## TESPA1 – Protein TESPA1 in Homo sapiens

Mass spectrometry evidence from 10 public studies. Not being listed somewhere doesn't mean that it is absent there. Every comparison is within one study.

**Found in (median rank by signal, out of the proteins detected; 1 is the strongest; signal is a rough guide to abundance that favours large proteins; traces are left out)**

• white matter | rank 3400 of 6900 (1 study)
• T cells | rank 3500 of 5400 (1 study)
• prefrontal cortex | rank 5200 of 8500 (1 study)

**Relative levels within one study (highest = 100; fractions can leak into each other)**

• COG-LL-317 cells 100, P12-ICHIKAWA cells 86, TALL-104 cells 84, RPMI-8402 cells 83, down to KOPN-8 cells 12

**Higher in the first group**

• human P12-ICHIKAWA T-cell acute lymphoblastic leukemia cells; triciribine (6 h) vs DMSO (6 h): 1.4x (n=4)

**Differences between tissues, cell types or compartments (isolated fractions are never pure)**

• Homo sapiens CD4+ T cells; membrane/organelle fraction vs cytosol, resting cells: 4.2x higher (n=3)

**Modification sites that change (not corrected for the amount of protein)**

• S151 phosphorylation (A2RU30): human BL-2 Burkitt lymphoma cells; 30 min anti-IgM stimulation vs unstimulated, both with DMSO solvent: 2x lower (n=2)
• S311 phosphorylation (A2RU30): human BL-2 Burkitt lymphoma cells; 30 min anti-IgM stimulation vs unstimulated, both with DMSO solvent: 1.4x higher (n=2)
• S311 phosphorylation (A2RU30): human primary CD8+ T cells; prostaglandin E2 vs untreated: 4.9x higher (n=5)
• S311 phosphorylation (A2RU30): human skin-derived mast cells cultured from skin; SCF (30 min) vs untreated: 2.3x higher (n=3)
• S311 phosphorylation (A2RU30): human skin-derived mast cells cultured from foreskin tissue; SCF (30 min) vs untreated: 2.3x higher (n=3)
• S340 phosphorylation (A2RU30): human BL-2 Burkitt lymphoma cells; 30 min anti-IgM stimulation vs unstimulated, both with DMSO solvent: 1.4x higher (n=2)
• S340 phosphorylation (A2RU30): human skin-derived mast cells cultured from skin; SCF (8 min) vs untreated: quantified only in SCF 8 min (n=3)
• S340 phosphorylation (A2RU30): human skin-derived mast cells cultured from skin; SCF (30 min) vs untreated: quantified only in SCF 30 min (n=3)
• S340 phosphorylation (A2RU30): human skin-derived mast cells cultured from foreskin tissue; SCF (8 min) vs untreated: quantified only in SCF 8 min (n=3)
• S340 phosphorylation (A2RU30): human skin-derived mast cells cultured from foreskin tissue; SCF (30 min) vs untreated: quantified only in SCF 30 min (n=3)
• S4 and/or T9 and/or S10 phosphorylation (A2RU30): human Jurkat T cells; activation for 6 h vs unstimulated: 2.3x lower (n=3)
• S7 phosphorylation (A2RU30): human BL-2 Burkitt lymphoma cells; 30 min anti-IgM stimulation vs unstimulated, both with DMSO solvent: 1.3x higher (n=2)
• S7 phosphorylation (A2RU30): human skin-derived mast cells cultured from skin; SCF (8 min) vs untreated: 22x higher (n=3)
• S7 phosphorylation (A2RU30): human skin-derived mast cells cultured from skin; SCF (30 min) vs untreated: 23x higher (n=3)
• S7 phosphorylation (A2RU30): human skin-derived mast cells cultured from foreskin tissue; SCF (8 min) vs untreated: 22x higher (n=3)
• S7 phosphorylation (A2RU30): human skin-derived mast cells cultured from foreskin tissue; SCF (30 min) vs untreated: 23x higher (n=3)